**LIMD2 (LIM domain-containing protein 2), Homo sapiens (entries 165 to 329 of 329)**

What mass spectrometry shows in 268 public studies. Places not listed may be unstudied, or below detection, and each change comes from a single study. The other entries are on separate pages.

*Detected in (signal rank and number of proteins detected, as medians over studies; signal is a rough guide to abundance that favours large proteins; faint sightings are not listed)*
HMy2.C1R cells	rank 4700 of 7700 (1 study)
KG-1a cells	rank 4200 of 6000 (1 study)
head and neck squamous cell carcinoma tumor	rank 5200 of 9200 (1 study)
HFFF2 cells (Homo sapiens with Human betaherpesvirus 5)	rank 4500 of 6800 (1 study)
cancer cell lines	rank 4700 of 7300 (1 study)
blood outgrowth endothelial cells	rank 5000 of 8300 (1 study)
brain endothelial cells	rank 5100 of 8500 (1 study)
LPS141 cells	rank 5000 of 8200 (1 study)
Flp-In 293 cells	rank 4800 of 7700 (1 study)
Huh7 cells (Homo sapiens with Severe acute respiratory syndrome coronavirus 2)	rank 4800 of 7600 (1 study)
U937 cells	rank 4700 of 7300 (1 study)
kidney endothelial cells	rank 5100 of 8500 (1 study)
induced neurons	rank 4700 of 7000 (2 studies, 4100 to 5200)
iPSC-derived macrophages	rank 5400 of 9100 (1 study)
KBM-7 cells	rank 4900 of 7500 (1 study)
cardiac endothelial cells	rank 5200 of 8400 (1 study)
HepG2 cells	rank 5000 of 7700 (3 studies, 4500 to 5300)
Huh7 cells (Homo sapiens with MERS coronavirus)	rank 4700 of 6900 (1 study)
iPSC-derived endothelial cells	rank 4700 of 6700 (1 study)
foreskin fibroblasts	rank 4900 of 7200 (1 study)
lung endothelial cells	rank 5300 of 8500 (1 study)
HFFF-TERT fibroblasts (Homo sapiens with human cytomegalovirus)	rank 5000 of 7300 (1 study)
SW480 cells	rank 5300 of 7900 (1 study)
KCNR cells	rank 5600 of 8700 (1 study)
MOLM-13 cells	rank 5200 of 7600 (2 studies, 4100 to 6400)
SW620 cells	rank 5400 of 7900 (1 study)
kidney tubular epithelial cells	rank 5900 of 9200 (1 study)
PC-3 cells	rank 5800 of 9000 (1 study)
ovarian tumor	rank 6100 of 8900 (1 study)
colorectal tumor	rank 6800 of 10000 (1 study)
SK-MEL-28 cells	rank 7400 of 11000 (1 study)

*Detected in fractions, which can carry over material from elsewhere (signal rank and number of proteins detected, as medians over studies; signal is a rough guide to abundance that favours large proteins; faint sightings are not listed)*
SU-DHL-5 cells, chromatin	rank 660 of 3400 (1 study)
neuroblastoma xenograft, plasma membrane	rank 960 of 4300 (1 study)
AMO-1 cells, cell surface	rank 860 of 3300 (1 study)

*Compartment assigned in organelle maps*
cytosol	NCI-H727 cells
cytosol, including cytoskeleton	HCC827 cells
plasma membrane (UniProt gives cytoplasm and nucleus)	HEK293 cells

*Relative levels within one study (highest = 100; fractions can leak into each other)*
haematopoietic and lymphoid cancer cell lines 100, autonomic ganglia cancer cell lines 26, bone cancer cell lines 22, soft tissue cancer cell lines 15, down to biliary tract cancer cell lines 3
HCC1187 cells 100, BT-549 cells 46, MCF7 cells 44, HCC70 cells 41, down to SK-BR-3 cells 16
embryoid bodies 100, induced pluripotent stem cells 100, foreskin fibroblasts 32
embryonic stem cells 100, embryoid bodies 26, foreskin fibroblasts 26
SD-1 cells 100, NB4 cells 71, Kasumi-1 cells 71, RS4;11 cells 61, down to HEL92.1.7 cells 9
SK-MEL-3 cells 100, SK-MEL-1 cells 33, G-361 cells 20, SH-4 cells 17, down to A375 cells 9
TALL-104 cells 100, COG-LL-356h cells 80, HPB-ALL cells 79, KOPN-8 cells 78, down to PEER cells 22
SK-N-AS cells 100, Jurkat cells 84, HEK293T cells 45, CAL-33 cells 8
Hep3B cells 100, SNU-182 cells 78, PH5CH hepatocytes 53, Huh7 cells 47, down to HLE cells 2
Hep3B cells 100, SNU-182 cells 78, PH5CH cells 53, Huh7 cells 47, down to HLE cells 2
SH-SY5Y cells 100, NLF cells 29, NBL-S cells 16
NOMO-1 cells 100, MOLM-16 cells 72, K562 cells 11
fractions of HEK293T cells: microsomes 100, whole 42, REEP5-positive ER membrane vesicles 41
fractions of HEK293T cells: microsomes 100, whole 59, SEC61b-positive ER membrane vesicles 51

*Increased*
human A673 Ewing sarcoma cells with doxycycline-inducible EWSR1-FLI1 shRNA | doxycycline-induced EWSR1-FLI1 knockdown vs untreated | 1.6-fold (n=3)
cultured human cells (FamC set) | Torin vs DMSO | 2-fold (n=4)
cultured human cells (FamB set) | Torin vs DMSO | 1.7-fold (n=4)
human EW-7 Ewing sarcoma cells with doxycycline-inducible EWSR1-FLI1 shRNA | doxycycline-induced EWSR1-FLI1 knockdown vs untreated | 1.9-fold (n=3)
human GSC456 glioblastoma stem cells | YRDC knockdown vs control knockdown, both in high threonine medium | 1.6-fold (n=4)
human HEK293 Flp-In T-REx cells with tetracycline-induced KRAS-APEX2 fusion | KRAS G12D vs wild-type KRAS expression | 2-fold (n=3)
human HEK293 cells | alternative oxidase expression vs none, in COX6B1 knockout cells | 2.7-fold (n=3, technical repeats)
human HEK293 cells | AOX expression in COX6B1 knockout vs COX6B1 knockout | 1.8-fold (n=3)
human HEK293T cells | cysteine-free medium vs complete medium (24 h) | 1.9-fold (n=4)
human HEK293T cells | MLN4924 vs DMSO in cysteine-free medium | 1.6-fold (n=4)
human HT-1080 fibrosarcoma cells | RSL3 vs vehicle (DMSO) | 1.3-fold (n=3)
human induced pluripotent stem cells 201B7 vs human dermal fibroblasts HDF1388 in culture | iPSC 201B7 vs parental dermal fibroblasts | 12-fold (n=3)
human induced pluripotent stem cells differentiated into keratinocytes in culture | passage 0 vs day 17 of differentiation | 1.6-fold (n=5)
human KOLF2.1J iPSCs differentiated into neurons in culture | day 3 of neuronal differentiation vs undifferentiated iPSCs | 2.5-fold (n=5)
human KOLF2.1J iPSCs differentiated into neurons in culture | day 7 of neuronal differentiation vs undifferentiated iPSCs | 1.6-fold (n=5)
human NGN3-inducible iPSC-derived neurons (NGN3m line) differentiated in culture | day 3 vs day 0 of doxycycline-induced NGN3 differentiation | 1.9-fold (n=3)
human MHH-ES-1 Ewing sarcoma cells with doxycycline-inducible EWSR1-FLI1 shRNA | doxycycline-induced EWSR1-FLI1 knockdown vs untreated | 1.6-fold (n=3)
primary human retinal endothelial cells | miR-143 mimic vs scrambled control miRNA | 1.6-fold (n=4)
human induced pluripotent stem cell-derived retinal pigment epithelium monolayers | 12 h after enzymatic dissociation vs undissociated monolayer | 1.3-fold (n=3)
human induced pluripotent stem cell-derived retinal pigment epithelium monolayers | 48 h after enzymatic dissociation vs undissociated monolayer | 2.2-fold (n=3)
human SEM B-cell acute lymphoblastic leukemia cells carrying an auxin-inducible degron on CTCF | CTCF degradation by IAA (48 h) vs untreated | 1.3-fold (n=3)
human SKOV3-IP1 ovarian cancer cells | 500 nM decitabine vs untreated | 2.5-fold (n=3)
human pluripotent stem cells differentiating into cerebral organoids | 8 days vs 0 min of differentiation | 1.5-fold (n=4)
human U937 promonocytic cells | DON vs untreated | 1.4-fold (n=3)
human umbilical vein endothelial cells (HUVEC) cultured under flow or static conditions | oscillatory shear stress vs static | 1.6-fold (n=4)

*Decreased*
human A375 melanoma cells | riboflavin-deficient vs 1 µM riboflavin medium, 144 h | 1.6-fold (n=5)
primary B cells isolated from human peripheral blood and cultured | EBV infection (2 days) vs uninfected | 2.4-fold (n=3)
primary B cells isolated from human peripheral blood and cultured | EBV infection (4 days) vs uninfected | 3.2-fold (n=3)
primary B cells isolated from human peripheral blood and cultured | EBV infection (7 days) vs uninfected | 2.7-fold (n=3)
primary B cells isolated from human peripheral blood and cultured | EBV infection (14 days) vs uninfected | 3.2-fold (n=3)
primary B cells isolated from human peripheral blood and cultured | EBV infection (28 days) vs uninfected | 3.7-fold (n=3)
human CHLA-25 Ewing sarcoma cells with doxycycline-inducible EWSR1-ERG shRNA | doxycycline-induced EWSR1-ERG knockdown vs untreated | 2.2-fold (n=3)
primary chronic lymphocytic leukemia B cells from peripheral blood of patients, cultured ex vivo | 48 h after BCR stimulation vs before stimulation | 2-fold (n=6)
primary chronic lymphocytic leukemia B cells from peripheral blood of patients, cultured ex vivo | 96 h after BCR stimulation vs before stimulation | 2.3-fold (n=6)
cultured human cells (FamC set) | Torin plus ATR inhibitor vs Torin alone | 1.3-fold (n=4)
cultured human cells | STM METTL3 inhibitor vs DMSO | 1.4-fold (n=4)
human neural stem cells differentiated in culture for 14 days vs human neural stem cells in culture | 14 days of differentiation (PBS) vs undifferentiated | 1.6-fold (n=3)
adipocytes differentiated in culture from stromal vascular fraction cells of human subcutaneous adipose tissue | rosiglitazone vs solvent control | 3.8-fold (n=7)
embryoid bodies differentiated from human HS980 embryonic stem cells vs human HS980 embryonic stem cells | embryoid body differentiation vs undifferentiated stem cells | 3.9-fold (n=3)
human HCT116 colorectal cancer cells | BRG1 knockout after 8 months vs early time point | 1.9-fold (n=2)
human HEK293 cells | BI03058451 (1 µM, 24 h) vs DMSO | 1.4-fold (n=3)
human HEK293 cells | CC-885 (1 µM, 24 h) vs DMSO | 1.4-fold (n=3)
human HEK293T cells | chronic heat stress 39 °C for 1 day vs 37 °C, wild type | 1.9-fold (n=3)
human HEK293T cells | chronic heat stress 39 °C for 1 day vs 37 °C, Hsp90α knockout | 1.7-fold (n=3)
human HEK293T cells | DMAC1 knockout vs wild type | 2.9-fold (n=3)
FBXO31-knockout human HEK293T cells carrying Shield-1-inducible DD-FLAG-FBXO31 | FBXO31 D334N vs wild-type FBXO31, both induced with Shield-1 for 12 h | 2.2-fold (n=3)
human HEK293T cells | miR-34a vs negative control siRNA | 1.5-fold (n=5)
human Hep3B hepatoma cells with endogenous PNPLA3 (HiBiT-tagged) | PNPLA3-I148M vs wild-type PNPLA3 | 1.3-fold (n=8)
human IMR90 lung fibroblasts | replicative senescence vs proliferative | 1.8-fold (n=4)
human IMR90 lung fibroblasts | replicative senescence vs proliferative, both treated with 8 uM Bortezomib for 4 h | 1.6-fold (n=4)
induced hepatocytes differentiated from human iPSCs in culture vs human induced pluripotent stem cells | induced hepatocytes vs iPSCs, both control | quantified only in iPSC control (n=5)
human iPSC-derived cells carrying doxycycline-inducible NGN2, cultured feeder-free | day 14 of neuronal induction vs undifferentiated iPSCs | 1.7-fold (n=3)
human iPSC-derived cardiomyocytes | day 60 vs day 5 of maturation, wild type | quantified only in WT day 5 (n=3)
human iPSC-derived cardiomyocytes | day 60 vs day 5 of maturation, cTnC D65A mutant | 4.5-fold (n=3)
human induced pluripotent stem cells differentiated into keratinocytes in culture | day 17 of differentiation vs day 0 | 2.9-fold (n=5)
human KOLF2.1J iPSCs differentiated into neurons in culture | day 28 of neuronal differentiation vs undifferentiated iPSCs | 2.2-fold (n=5)
human iPSC-derived (KOLF2.1J) neurons differentiated for 21 days | H1N1 (MOI 5, 5 days) vs mock infection | 1.6-fold (n=3)
human Ff-I01 iPSCs differentiated into hepatocyte-like cells in 2D culture | day 7 of differentiation vs day 0 iPSCs | 2.5-fold (n=3)
human Ff-I01 iPSCs differentiated into hepatocyte-like cells in 2D culture | day 9 of differentiation vs day 0 iPSCs | 4.1-fold (n=3)
human Ff-I01 iPSCs differentiated into hepatocyte-like cells in 2D culture | day 11 of differentiation vs day 0 iPSCs | 7.4-fold (n=3)
human Ff-I01 iPSCs differentiated into hepatocyte-like cells in 2D culture | day 13 of differentiation vs day 0 iPSCs | 9.6-fold (n=3)
human Ff-I01 iPSCs differentiated into hepatocyte-like cells in 2D culture | day 21 of differentiation vs day 0 iPSCs | 6.5-fold (n=3)
human JeKo-1 mantle cell lymphoma cells with CRISPR activation | CTL019 CAR-T cells (3 days) vs no CAR-T cells, non-targeting control | 1.7-fold (n=3)
IL-2 expanded human MAIT cells isolated from blood and cultured | stimulation (anti-CD3/CD28, IL-12, IL-18, 18 h) vs IL-2 only | 2.1-fold (n=4)
human MDA-MB-231 breast cancer cells | palbociclib (7 days) vs DMSO, in serum-containing medium | 1.6-fold (n=2)
human MDA-MB-231 breast cancer cells | palbociclib (7 days) vs DMSO, serum-free medium for the last 24 h | 1.7-fold (n=3)
human MDA-MB-231 triple-negative breast cancer cells | radioresistant vs parental (radiosensitive) | quantified only in parental (n=3)
human NCI-H660 cells | compound T (48 h) vs DMSO | 2.2-fold (n=3)
human OCI-Ly18 diffuse large B cell lymphoma cells | EZH2 inhibitor vs DMSO | 2.1-fold (n=4)
human OCI-Ly18 diffuse large B cell lymphoma cells | DOT1L inhibitor plus EZH2 inhibitor vs DMSO | 2.8-fold (n=4)
human PANC-1 pancreatic cancer cells | RMC-7977 (24 h) vs DMSO | 1.8-fold (n=3)
human PANC-1 pancreatic cancer cells | RMC-7977 (168 h) vs DMSO | 3.1-fold (n=3)
pancreatic cells differentiated in vitro from human embryonic stem cell line HUES8 | day 59 duct-like organoids vs day 13 pancreatic progenitors | 3.8-fold (n=3)
human ReNcell neural stem cells differentiated into neurons | day 8 vs day 0 of neuronal induction, 2D culture | 1.7-fold (n=2)
human ReNcell neural stem cells differentiated into neurons | day 18 vs day 0 of neuronal induction, 2D culture | 3.3-fold (n=2)
human ReNcell neural stem cells differentiated into neurons | day 3 vs day 0 of neuronal induction, 3D culture | 2-fold (n=2)
human ReNcell neural stem cells differentiated into neurons | day 8 vs day 0 of neuronal induction, 3D culture | 3.7-fold (n=2)
human ReNcell neural stem cells differentiated into neurons | day 18 vs day 0 of neuronal induction, 3D culture | 5.7-fold (n=2)
human RPE1 cells arrested in G1 with palbociclib | palbociclib 6 days vs 2 days | 3.3-fold (n=3)
human RPE1 cells arrested in G1 with palbociclib | palbociclib alone (enlarged) vs palbociclib plus Torin1 for 6 days | 2.1-fold (n=3)
human RPE1 cells arrested in G1 with palbociclib | enlarged cells vs contact-inhibited cells, both in palbociclib for 6 days | 2.1-fold (n=3)
human SH-SY5Y neuroblastoma cells | retinoic acid in 10% FBS for 6 days vs undifferentiated | 2.1-fold (n=3)
human SH-SY5Y neuroblastoma cells | retinoic acid then retinoic acid plus TPA in 10% FBS for 6 days vs undifferentiated | 1.6-fold (n=3)
human SH-SY5Y neuroblastoma cells | retinoic acid in 3% FBS for 6 days vs undifferentiated | 1.5-fold (n=3)
human SH-SY5Y neuroblastoma cells | differentiation for 10 days vs undifferentiated, wild type | 2.5-fold (n=3)
in vitro stimulated primary human T cells | chronic vs acute stimulation at day 8 | 3.9-fold (n=3)
culture supernatant of human THP-1 cells | TNF plus cycloheximide (24 h) vs before treatment | 1.9-fold (n=4)
PMA-differentiated human THP-1 macrophages | MVA infection (4 h) vs mock-infected (4 h) | 1.4-fold (n=2)
PMA-differentiated human THP-1 macrophages | MVA infection (12 h) vs mock-infected (12 h) | 1.7-fold (n=2)
PMA-differentiated human THP-1 macrophages | MVA infection with cytosine arabinoside (12 h) vs mock-infected (12 h) | 1.8-fold (n=2)
PMA-differentiated human THP-1 macrophages vs human THP-1 cells | PMA-differentiated M0 macrophages vs undifferentiated THP-1 monocytes | 1.6-fold (n=3)
human naive pluripotent stem cells differentiated in 2D culture toward trophectoderm | 2% DMSO vs N2B27 medium without DMSO | 4.6-fold
human umbilical vein endothelial cells (HUVEC) cultured under flow or static conditions | laminar vs oscillatory shear stress | 1.8-fold (n=4)

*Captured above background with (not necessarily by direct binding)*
anti-TBX5 pull-downs from nuclear extracts of human iPSC-derived cardiac progenitors | anti-TBX5 pull-down vs control | quantified only in TBX5 (n=3)

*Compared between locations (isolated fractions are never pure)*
Homo sapiens CD4+ T cells | nucleus vs cytosol, resting cells | 5.2-fold lower (n=3)
Homo sapiens CD4+ T cells | membrane/organelle fraction vs cytosol, resting cells | 2.8-fold lower (n=3)
Homo sapiens | fibroblasts vs iPSCs | 3.1-fold lower (n=3)
Homo sapiens | foreskin fibroblasts vs H9 embryonic stem cells | 1.7-fold lower (n=3)
Homo sapiens | foreskin fibroblasts vs HS980 embryonic stem cells | 3.9-fold lower (n=3)
human HEK293T cells expressing cleavable epitope-tagged REEP5 | microsomes vs cell lysate | 2-fold higher (n=3)
human HEK293T cells expressing cleavable epitope-tagged SEC61b | microsomes vs cell lysate | 1.5-fold higher (n=3)
Homo sapiens | HepG2 cells vs PH5CH hepatocytes | 2.3-fold lower (n=3)
Homo sapiens | HLE cells vs PH5CH hepatocytes | 26-fold lower (n=3)
Homo sapiens | HT-29 cells vs iPSCs | 28-fold lower (n=3)
Homo sapiens | hiPS cells vs HEK293 cells, both carrying inducible KRAB-dCas9 | 4.3-fold higher (n=3)
Homo sapiens | low-density vs normal-density neutrophils, both from G-CSF-treated donors | 3.8-fold lower (n=6)
Homo sapiens | monocytes vs CD8+ T cells | 2.4-fold lower (n=4)
Homo sapiens | hSYN1::dTomato+ neurons vs SOX2::EGFP+ progenitors at day 40 | 1.4-fold lower (n=3)
Homo sapiens | hSYN1::dTomato+ neurons vs SOX2::EGFP+ progenitors at day 60 | 1.4-fold lower (n=3)
Homo sapiens | RKO cells vs iPSCs | 9.4-fold lower (n=3)

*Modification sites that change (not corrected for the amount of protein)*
S29 phosphorylation (Q9BT23): human Jurkat T cells | activation for 18 h vs unstimulated | 2.6-fold higher (n=3)
S29 phosphorylation (Q9BT23): human MM.1S multiple myeloma cells | 18 nM carfilzomib (24 h) vs DMSO | 42-fold higher (n=3)
T11 phosphorylation (Q9BT23): human BL-2 Burkitt lymphoma cells | 30 min anti-IgM stimulation vs unstimulated, both with DMSO solvent | 1.3-fold lower (n=2)
Y102 phosphorylation (Q9BT23): human BL-2 Burkitt lymphoma cells | 30 min anti-IgM stimulation vs unstimulated, both with DMSO solvent | 2-fold higher (n=2)